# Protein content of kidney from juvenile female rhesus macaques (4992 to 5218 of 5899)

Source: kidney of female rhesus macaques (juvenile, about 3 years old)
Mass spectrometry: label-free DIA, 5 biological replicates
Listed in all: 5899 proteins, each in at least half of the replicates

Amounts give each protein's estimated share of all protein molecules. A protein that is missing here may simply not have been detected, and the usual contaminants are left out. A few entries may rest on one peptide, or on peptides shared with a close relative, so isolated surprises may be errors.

| rank | id | protein name | share (ppm) | seen in |
| --- | --- | --- | --- | --- |
| 4992 | EGK_04671 | aldehyde oxidase | 3.7 | 4/5 |
| 4993 | RALGAPA2 | Ral GTPase activating protein catalytic subunit alpha 2 | 3.7 | 5/5 |
| 4994 | CAMSAP3 | Calmodulin-regulated spectrin-associated protein 3 isoform 2 | 3.7 | 5/5 |
| 4995 | YWHAH | 14-3-3 protein eta | 3.7 | 5/5 |
| 4996 | F7A2P7 | 40-kDa huntingtin-associated protein | 3.7 | 5/5 |
| 4997 | AGPS | Alkylglycerone-phosphate synthase | 3.7 | 5/5 |
| 4998 | STX6 | Syntaxin 6 | 3.7 | 5/5 |
| 4999 | PDZD8 | PDZ domain-containing protein 8 | 3.7 | 5/5 |
| 5000 | ARMC9 | LisH domain-containing protein ARMC9 | 3.7 | 5/5 |
| 5001 | BYSL | Bystin like | 3.7 | 5/5 |
| 5002 | OAS3 | 2'-5'-oligoadenylate synthase 3 | 3.7 | 5/5 |
| 5003 | DCTPP1 | dCTP pyrophosphatase 1 | 3.7 | 5/5 |
| 5004 | NLRC3 | NLR family CARD domain containing 3 | 3.7 | 5/5 |
| 5005 | USP3 | Ubiquitin carboxyl-terminal hydrolase | 3.7 | 5/5 |
| 5006 | A0A1D5Q2H8 |  | 3.7 | 5/5 |
| 5007 | EGK_19405 | Nucleolar GTP-binding protein 1 | 3.7 | 5/5 |
| 5008 | A0A1D5QJZ0 |  | 3.7 | 5/5 |
| 5009 | BRIX1 | Ribosome biogenesis protein BRX1 homolog | 3.7 | 5/5 |
| 5010 | EGK_18116 | Rap-GAP domain-containing protein | 3.7 | 5/5 |
| 5011 | EGK_15437 | Major facilitator superfamily (MFS) profile domain-containing protein | 3.7 | 4/5 |
| 5012 | PDE4D | Phosphodiesterase | 3.7 | 5/5 |
| 5013 | A0A1D5Q0Y6 |  | 3.7 | 5/5 |
| 5014 | UBE2Q2 | E2 ubiquitin-conjugating enzyme | 3.7 | 5/5 |
| 5015 | NDE1 | NudE neurodevelopment protein 1 | 3.7 | 5/5 |
| 5016 | NPR3 | Atrial natriuretic peptide receptor 3 | 3.7 | 5/5 |
| 5017 | NCEH1 | Neutral cholesterol ester hydrolase 1 | 3.7 | 5/5 |
| 5018 | SCAF8 | SR-related CTD associated factor 8 | 3.7 | 5/5 |
| 5019 | ARHGEF10 | Rho guanine nucleotide exchange factor 10 | 3.7 | 5/5 |
| 5020 | AP1G2 | AP-1 complex subunit gamma | 3.7 | 5/5 |
| 5021 | A0A1D5RFZ9 |  | 3.6 | 5/5 |
| 5022 | HERC4 | HECT-type E3 ubiquitin transferase | 3.6 | 5/5 |
| 5023 | GCC2 | GRIP and coiled-coil domain containing 2 | 3.6 | 5/5 |
| 5024 | TSPAN15 | Tetraspanin | 3.6 | 5/5 |
| 5025 | A0A1D5QIY5 |  | 3.6 | 5/5 |
| 5026 | DDX47 | RNA helicase | 3.6 | 5/5 |
| 5027 | CHD6 | Chromodomain helicase DNA binding protein 6 | 3.6 | 5/5 |
| 5028 | CPD | Carboxypeptidase D | 3.6 | 5/5 |
| 5029 | DPP9 | dipeptidyl-peptidase IV | 3.6 | 5/5 |
| 5030 | PCID2 | PCI domain-containing protein 2 | 3.6 | 5/5 |
| 5031 | CDC16 | Cell division cycle 16 | 3.6 | 5/5 |
| 5032 | RASA1 | Ras GTPase-activating protein 1 | 3.6 | 5/5 |
| 5033 | EGK_03272 | Tapasin-related protein | 3.6 | 5/5 |
| 5034 | WNK2 | non-specific serine/threonine protein kinase | 3.6 | 4/5 |
| 5035 | RNF170 | E3 ubiquitin-protein ligase RNF170 | 3.6 | 5/5 |
| 5036 | ARHGEF5 | Rho guanine nucleotide exchange factor 5 | 3.6 | 5/5 |
| 5037 | SBF1 | SET binding factor 1 | 3.6 | 4/5 |
| 5038 | RBM12B | RNA-binding protein 12B | 3.6 | 5/5 |
| 5039 | ITGA8 | Integrin alpha-8 | 3.6 | 5/5 |
| 5040 | EGK_18238 | trans-L-3-hydroxyproline dehydratase | 3.6 | 5/5 |
| 5041 | TRMT1 | tRNA (guanine(26)-N(2))-dimethyltransferase | 3.6 | 5/5 |
| 5042 | DNPH1 | 2'-deoxynucleoside 5'-phosphate N-hydrolase 1 | 3.6 | 4/5 |
| 5043 | A0A1D5QHF6 |  | 3.6 | 5/5 |
| 5044 | F7AKV2 |  | 3.6 | 4/5 |
| 5045 | BOP1 | Ribosome biogenesis protein BOP1 | 3.6 | 5/5 |
| 5046 | SRCAP | Snf2 related CREBBP activator protein | 3.6 | 5/5 |
| 5047 | ORMDL1 | ORM1-like protein | 3.6 | 3/5 |
| 5048 | HPS6 | Hermansky-Pudlak syndrome 6 protein homolog | 3.6 | 4/5 |
| 5049 | EGK_05563 | Prominin 2 | 3.6 | 5/5 |
| 5050 | F6WCD0 |  | 3.6 | 5/5 |
| 5051 | RTF1 | RNA polymerase-associated protein RTF1 homolog | 3.6 | 5/5 |
| 5052 | UACA | Uveal autoantigen with coiled-coil domains and ankyrin repeats | 3.6 | 5/5 |
| 5053 | THAP11 | THAP domain-containing protein 11 | 3.6 | 5/5 |
| 5054 | SLC7A10 | Asc-type amino acid transporter 1 | 3.6 | 5/5 |
| 5055 | VAV2 | Guanine nucleotide exchange factor VAV2 | 3.6 | 5/5 |
| 5056 | A0A1D5RK89 |  | 3.6 | 5/5 |
| 5057 | CASKIN2 | CASK interacting protein 2 | 3.6 | 5/5 |
| 5058 | RCOR3 | REST corepressor 3 | 3.5 | 4/5 |
| 5059 | EGK_09000 | Envoplakin | 3.5 | 5/5 |
| 5060 | SNTA1 | Alpha-1-syntrophin | 3.5 | 5/5 |
| 5061 | NBEA | Neurobeachin | 3.5 | 4/5 |
| 5062 | A0A1D5QLY0 |  | 3.5 | 5/5 |
| 5063 | LOC714514 | Complement C3 | 3.5 | 5/5 |
| 5064 | ABLIM2 | Actin binding LIM protein family member 2 | 3.5 | 5/5 |
| 5065 | MPV17L | Mpv17-like protein isoform 1 | 3.5 | 3/5 |
| 5066 | GTF3C3 | General transcription factor 3C polypeptide 3 isoform 1 | 3.5 | 5/5 |
| 5067 | IL1RAP | Interleukin-1 receptor accessory protein | 3.5 | 5/5 |
| 5068 | F7F3T0 |  | 3.5 | 5/5 |
| 5069 | SCAF4 | SR-related CTD associated factor 4 | 3.5 | 5/5 |
| 5070 | PTPN3 | Tyrosine-protein phosphatase non-receptor type | 3.5 | 5/5 |
| 5071 | MYBBP1A | MYB binding protein 1a | 3.5 | 5/5 |
| 5072 | F6WW12 |  | 3.5 | 4/5 |
| 5073 | TIMP3 | Metalloproteinase inhibitor 3 | 3.5 | 5/5 |
| 5074 | UPRT | Uracil phosphoribosyltransferase homolog | 3.5 | 5/5 |
| 5075 | A0A1D5Q415 |  | 3.5 | 5/5 |
| 5076 | UNK | RING finger protein unkempt homolog | 3.5 | 4/5 |
| 5077 | PPBP | C-X-C motif chemokine | 3.5 | 5/5 |
| 5078 | ADNP | Activity-dependent neuroprotector homeobox protein | 3.5 | 4/5 |
| 5079 | JAM2 | Junctional adhesion molecule B | 3.5 | 4/5 |
| 5080 | KIAA0319L | KIAA0319 like | 3.5 | 5/5 |
| 5081 | CAPN7 | Calpain-7 | 3.5 | 5/5 |
| 5082 | POFUT2 | GDP-fucose protein O-fucosyltransferase 2 | 3.5 | 3/5 |
| 5083 | EGK_19744 | J domain-containing protein | 3.5 | 5/5 |
| 5084 | G7NGQ1 |  | 3.5 | 5/5 |
| 5085 | TMEM68 | Transmembrane protein 68 | 3.5 | 4/5 |
| 5086 | PHYKPL | 5-phosphohydroxy-L-lysine phospho-lyase | 3.5 | 5/5 |
| 5087 | RIOX1 | Bifunctional lysine-specific demethylase and histidyl-hydroxylase | 3.5 | 5/5 |
| 5088 | H9H4U1 | Ig-like domain-containing protein | 3.5 | 4/5 |
| 5089 | TMOD2 | Tropomodulin 2 | 3.5 | 5/5 |
| 5090 | CD163 | Scavenger receptor cysteine-rich type 1 protein M130 | 3.5 | 5/5 |
| 5091 | A0A1D5Q4R0 |  | 3.5 | 4/5 |
| 5092 | GATC | Glutamyl-tRNA(Gln) amidotransferase subunit C, mitochondrial | 3.5 | 5/5 |
| 5093 | F7H5B5 |  | 3.5 | 5/5 |
| 5094 | ACBD7 | Acyl-CoA-binding domain-containing protein 7 | 3.5 | 3/5 |
| 5095 | MGRN1 | E3 ubiquitin-protein ligase | 3.5 | 5/5 |
| 5096 | LOC713027 | Alpha-amylase | 3.5 | 5/5 |
| 5097 | F7EX02 |  | 3.5 | 5/5 |
| 5098 | ZC2HC1A | Zinc finger C2HC domain-containing protein 1A | 3.5 | 5/5 |
| 5099 | A0A1D5QET6 |  | 3.5 | 5/5 |
| 5100 | EGK_06949 | Ig-like domain-containing protein | 3.5 | 4/5 |
| 5101 | DOCK5 | Dedicator of cytokinesis 5 | 3.5 | 5/5 |
| 5102 | FGD5 | FYVE, RhoGEF and PH domain containing 5 | 3.5 | 5/5 |
| 5103 | SMUG1 | Single-strand selective monofunctional uracil DNA glycosylase | 3.4 | 4/5 |
| 5104 | CDK18 | cyclin-dependent kinase | 3.4 | 5/5 |
| 5105 | CAPN13 | Calpain-13 | 3.4 | 3/5 |
| 5106 | EGK_13136 | Transcription factor 25 | 3.4 | 5/5 |
| 5107 | NFIA | Nuclear factor 1 | 3.4 | 5/5 |
| 5108 | A0A1D5RG09 |  | 3.4 | 5/5 |
| 5109 | DPH1 | 2-(3-amino-3-carboxypropyl)histidine synthase subunit 1 | 3.4 | 5/5 |
| 5110 | REM1 | GTP-binding protein | 3.4 | 5/5 |
| 5111 | BIRC6 | Dual E2 ubiquitin-conjugating enzyme/E3 ubiquitin-protein ligase BIRC6 | 3.4 | 5/5 |
| 5112 | DIP2B | Disco interacting B | 3.4 | 5/5 |
| 5113 | NUFIP2 | Nuclear FMR1 interacting protein 2 | 3.4 | 4/5 |
| 5114 | METTL10 | Methyltransferase-like protein 10 | 3.4 | 5/5 |
| 5115 | A0A1D5RJR6 |  | 3.4 | 5/5 |
| 5116 | ANKS1A | Ankyrin repeat and SAM domain-containing protein 1A | 3.4 | 5/5 |
| 5117 | DHRS7B | Dehydrogenase/reductase SDR family member 7B | 3.4 | 5/5 |
| 5118 | PPP6R1 | Protein phosphatase 6 regulatory subunit 1 | 3.4 | 5/5 |
| 5119 | F6SMC2 |  | 3.4 | 5/5 |
| 5120 | SPINK1 | Serine peptidase inhibitor Kazal type 1 | 3.4 | 3/5 |
| 5121 | BAG5 | BAG family molecular chaperone regulator 5 | 3.4 | 5/5 |
| 5122 | VAV3 | Proto-oncogene vav | 3.4 | 5/5 |
| 5123 | A0A1D5Q4D5 |  | 3.4 | 5/5 |
| 5124 | COL16A1 | Collagen alpha-1(XVI) chain | 3.4 | 3/5 |
| 5125 | A0A0A0MQ66 |  | 3.4 | 5/5 |
| 5126 | TOMM40L | Mitochondrial import receptor subunit TOM40B | 3.4 | 5/5 |
| 5127 | EGK_12364 | Transducin beta-like protein 3 | 3.4 | 5/5 |
| 5128 | ELMO2 | Engulfment and cell motility 2 | 3.4 | 5/5 |
| 5129 | A0A1D5RH44 |  | 3.4 | 5/5 |
| 5130 | OSBPL2 | Oxysterol-binding protein | 3.4 | 5/5 |
| 5131 | NIPBL | Nipped-B protein | 3.4 | 5/5 |
| 5132 | MARK2 | Serine/threonine-protein kinase MARK2 | 3.4 | 5/5 |
| 5133 | TSC22D4 | TSC22 domain family member 4 | 3.4 | 5/5 |
| 5134 | F7HNR6 |  | 3.4 | 5/5 |
| 5135 | ARHGEF18 | Rho guanine nucleotide exchange factor 18 isoform b | 3.4 | 5/5 |
| 5136 | RALGAPB | Ral GTPase-activating protein subunit beta | 3.4 | 5/5 |
| 5137 | MRPL57 | Mitochondrial ribosomal protein L57 | 3.4 | 5/5 |
| 5138 | UBE2O | (E3-independent) E2 ubiquitin-conjugating enzyme | 3.4 | 5/5 |
| 5139 | ADPRH | ADP-ribosylhydrolase ARH1 | 3.4 | 5/5 |
| 5140 | A0A1D5QIE9 |  | 3.4 | 4/5 |
| 5141 | F7GS25 |  | 3.4 | 4/5 |
| 5142 | EGK_18082 | E3 ubiquitin-protein ligase MIB1 | 3.4 | 4/5 |
| 5143 | A0A1D5RGX4 |  | 3.4 | 5/5 |
| 5144 | WDR44 | WD repeat-containing protein 44 | 3.4 | 5/5 |
| 5145 | LLGL1 | LLGL scribble cell polarity complex component 1 | 3.3 | 5/5 |
| 5146 | A0A1D5Q6R1 |  | 3.3 | 4/5 |
| 5147 | A0A1D5QWJ8 |  | 3.3 | 4/5 |
| 5148 | KIF21A | Kinesin-like protein KIF21A | 3.3 | 5/5 |
| 5149 | SSU72 | RNA polymerase II subunit A C-terminal domain phosphatase SSU72 | 3.3 | 5/5 |
| 5150 | F7GBC7 |  | 3.3 | 5/5 |
| 5151 | CAMLG | Guided entry of tail-anchored proteins factor | 3.3 | 5/5 |
| 5152 | GULP1 | PTB domain-containing engulfment adapter protein 1 | 3.3 | 5/5 |
| 5153 | SBF2 | SET binding factor 2 | 3.3 | 5/5 |
| 5154 | STON2 | Stonin-2 | 3.3 | 5/5 |
| 5155 | NHSL3 | NHS like 3 | 3.3 | 5/5 |
| 5156 | MRAS | Muscle RAS onco homolog | 3.3 | 5/5 |
| 5157 | CDKN2AIP | CDKN2A interacting protein | 3.3 | 4/5 |
| 5158 | SF3B4 | Splicing factor 3B subunit 4 | 3.3 | 4/5 |
| 5159 | FGF2 | Fibroblast growth factor | 3.3 | 5/5 |
| 5160 | NR2F2 | Nuclear receptor subfamily 2 group F member 2 | 3.3 | 5/5 |
| 5161 | STRIP2 | Striatin interacting protein 2 | 3.3 | 4/5 |
| 5162 | HIKESHI | Protein Hikeshi | 3.3 | 4/5 |
| 5163 | INTS2 | Integrator complex subunit 2 | 3.3 | 5/5 |
| 5164 | TM7SF3 | Transmembrane 7 superfamily member 3 | 3.3 | 4/5 |
| 5165 | HABP2 | Factor VII-activating protease | 3.3 | 5/5 |
| 5166 | TRAK2 | Trafficking kinesin protein 2 | 3.3 | 5/5 |
| 5167 | MAD2L1BP | MAD2L1 binding protein | 3.3 | 5/5 |
| 5168 | A0A1D5R1V4 |  | 3.2 | 5/5 |
| 5169 | MBL2 | Mannose-binding protein C | 3.2 | 4/5 |
| 5170 | TTC9C | Tetratricopeptide repeat protein 9C | 3.2 | 4/5 |
| 5171 | A0A1D5QWJ0 |  | 3.2 | 5/5 |
| 5172 | CTSG | Cathepsin G | 3.2 | 5/5 |
| 5173 | ADCK1 | AarF domain-containing protein kinase 1 | 3.2 | 5/5 |
| 5174 | NVL | Nuclear valosin-containing protein-like | 3.2 | 5/5 |
| 5175 | RPP30 | Ribonuclease P protein subunit p30 | 3.2 | 5/5 |
| 5176 | F6QHU6 |  | 3.2 | 5/5 |
| 5177 | NRDC | Nardilysin convertase | 3.2 | 5/5 |
| 5178 | F6S139 |  | 3.2 | 5/5 |
| 5179 | UQCC3 | Ubiquinol-cytochrome-c reductase complex assembly factor 3 | 3.2 | 5/5 |
| 5180 | ARHGAP12 | Rho GTPase-activating protein 12 | 3.2 | 5/5 |
| 5181 | PWP2 | Periodic tryptophan protein 2 homolog | 3.2 | 4/5 |
| 5182 | RECQL | ATP-dependent DNA helicase | 3.2 | 4/5 |
| 5183 | A0A1D5R689 |  | 3.2 | 5/5 |
| 5184 | ANKRD49 | Ankyrin repeat domain-containing protein 49 | 3.2 | 3/5 |
| 5185 | F7BPT8 |  | 3.2 | 4/5 |
| 5186 | FHIP1B | FHF complex subunit HOOK-interacting protein 1B | 3.2 | 5/5 |
| 5187 | A0A1D5R1H3 |  | 3.2 | 4/5 |
| 5188 | LCN2 | Neutrophil gelatinase-associated lipocalin | 3.2 | 5/5 |
| 5189 | A0A1D5RFL3 |  | 3.2 | 4/5 |
| 5190 | NUP50 | Nuclear pore complex protein Nup50 | 3.2 | 5/5 |
| 5191 | DST | Dystonin | 3.2 | 5/5 |
| 5192 | RASAL1 | RAS protein activator like 1 | 3.2 | 5/5 |
| 5193 | NELFCD | Negative elongation factor complex member C/D | 3.2 | 5/5 |
| 5194 | ISG15 | Ubiquitin-like protein ISG15 | 3.2 | 4/5 |
| 5195 | CLASP2 | CLIP-associating protein 1 | 3.2 | 5/5 |
| 5196 | EGK_16258 | Aspartylglucosaminidase | 3.2 | 5/5 |
| 5197 | RALBP1 | RalA-binding protein 1 | 3.2 | 5/5 |
| 5198 | SLC30A1 | Uncharacterized protein | 3.2 | 5/5 |
| 5199 | TXLNA | Alpha-taxilin | 3.2 | 5/5 |
| 5200 | A0A1D5R039 |  | 3.2 | 5/5 |
| 5201 | A0A1D5QNV5 |  | 3.2 | 5/5 |
| 5202 | METAP1D | Methionine aminopeptidase | 3.2 | 5/5 |
| 5203 | A0A1D5QDB5 |  | 3.2 | 5/5 |
| 5204 | A0A1D5R9T0 |  | 3.2 | 4/5 |
| 5205 | TRIP11 | Thyroid receptor-interacting protein 11 | 3.2 | 5/5 |
| 5206 | WNK1 | non-specific serine/threonine protein kinase | 3.2 | 5/5 |
| 5207 | F7GTZ5 |  | 3.2 | 5/5 |
| 5208 | ARFRP1 | ADP-ribosylation factor-related protein 1 | 3.2 | 5/5 |
| 5209 | IPO4 | Importin 4 | 3.2 | 5/5 |
| 5210 | PHKB | Phosphorylase b kinase regulatory subunit | 3.2 | 5/5 |
| 5211 | DCAF5 | DDB1- and CUL4-associated factor 5 | 3.2 | 5/5 |
| 5212 | ZMYND8 | Zinc finger MYND-type containing 8 | 3.2 | 5/5 |
| 5213 | PTBP1 | Polypyrimidine tract-binding protein 1 | 3.2 | 3/5 |
| 5214 | A0A1D5QSP4 |  | 3.2 | 5/5 |
| 5215 | EGK_02867 | Breakpoint cluster region protein | 3.2 | 5/5 |
| 5216 | ARHGAP42 | Rho GTPase-activating protein 42 | 3.2 | 5/5 |
| 5217 | KDM3B | Lysine-specific demethylase | 3.2 | 5/5 |
| 5218 | EGK_10361 | GATA-type domain-containing protein | 3.2 | 4/5 |